# Centrosomal protein of 290 kDa (Cep290) in Mus musculus

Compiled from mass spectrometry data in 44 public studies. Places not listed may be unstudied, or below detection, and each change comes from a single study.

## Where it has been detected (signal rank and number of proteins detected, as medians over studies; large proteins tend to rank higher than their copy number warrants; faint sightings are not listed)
* activated splenocytes	rank 610 of 5000 (1 study)
* CGR8 cells	rank 820 of 6000 (1 study)
* IMG microglial cells	rank 1000 of 7300 (1 study)
* cortical GFP-negative cells	rank 790 of 3900 (2 studies, 630 to 960)
* frontal cortex	rank 1400 of 4200 (1 study)
* cultured hippocampal neurons	rank 1400 of 4400 (1 study)
* NIH-3T3 cells	rank 1600 of 5300 (2 studies, 110 to 3100)
* forebrain	rank 2300 of 7600 (1 study)
* cortical astrocytes	rank 2300 of 6500 (1 study)
* motor cortex	rank 1300 of 2100 (1 study)
* neural retina	rank 2200 of 5300 (1 study)
* NSC-34 cells	rank 2400 of 6300 (1 study)
* pre-B cells	rank 1800 of 3100 (1 study)
* retina	rank 2600 of 5900 (4 studies, 900 to 4400)
* N9 microglia	rank 2700 of 6300 (1 study)
* round spermatids	rank 3000 of 6100 (2 studies, 2900 to 3100)
* MH22a cells	rank 3100 of 6300 (1 study)
* blood progenitor cells	rank 3700 of 8300 (1 study)
* pluripotent stem cells	rank 3400 of 7000 (1 study)
* cerebral cortex	rank 3500 of 6700 (2 studies, 2500 to 4500)
* prefrontal cortex	rank 3400 of 6400 (1 study)
* spermatocytes	rank 3600 of 7000 (1 study)
* tenocytes	rank 3600 of 6200 (1 study)
* spermatogonia	rank 4000 of 7300 (1 study)
* B16-F10 cells	rank 4200 of 7400 (1 study)
* MIN6 cells	rank 4700 of 8300 (1 study)
* striatum	rank 4600 of 7800 (1 study)
* primary neurons	rank 5000 of 9200 (1 study)
* astrocytes	rank 4200 of 6200 (1 study)
* hepatoma cells	rank 5000 of 8600 (1 study)
* lung	rank 5300 of 9400 (2 studies, 4400 to 6200)
* brain	rank 5500 of 9400 (1 study)

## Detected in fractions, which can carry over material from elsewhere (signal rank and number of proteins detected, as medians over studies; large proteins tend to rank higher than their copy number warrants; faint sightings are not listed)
* primary hepatocytes, culture medium	rank 280 of 2900 (1 study)
* striatum, synaptic membranes	rank 700 of 3000 (1 study)
* prefrontal cortex, synaptic membranes	rank 790 of 3100 (1 study)
* pluripotent stem cells, chromatin	rank 1200 of 5600 (1 study)
* embryonic stem cells, chromatin	rank 1600 of 7900 (1 study)

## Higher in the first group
* CD3/CD28 activation for 48 h vs non-stimulated, empty vector, in primary CD4+ T cells from mice transduced with an empty vector: quantified only in Control 48 h (n=4)
* zygotene vs leptotene spermatocytes, in sorted male germ cells from mouse testis: 2.7x (n=3)

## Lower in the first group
* Elp3 knockout vs control, both with 50 nM rapamycin, in mouse EPP2 pancreatic cancer cells with doxycycline-induced Cas9: 2.6x (n=5)
* Ndufs4 knockout vs non-targeting control, in allograft tumors of mouse melanoma cells grown in C57BL/6 mice: 1.6x (n=4)

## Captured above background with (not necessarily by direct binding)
* BIN1 isoform 1-TurboID vs cytosolic TurboID proximity labeling, in streptavidin pull-downs of TurboID-biotinylated proteins from mouse N2a neuroblastoma cells stably expressing TurboID, labelled with 50 µM biotin for 30 min: 2.5x (n=3)

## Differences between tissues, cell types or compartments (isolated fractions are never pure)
* cerebellum vs hippocampus, males, in Mus musculus synaptic membranes: 1.6x lower (n=4)
* GFP-positive interneurons vs GFP-negative cells, both from sham mice, in Mus musculus: 1.9x lower (n=6)
* outer nuclear layer vs photoreceptor segments, in control mice, in Mus musculus: 5.9x lower (n=6)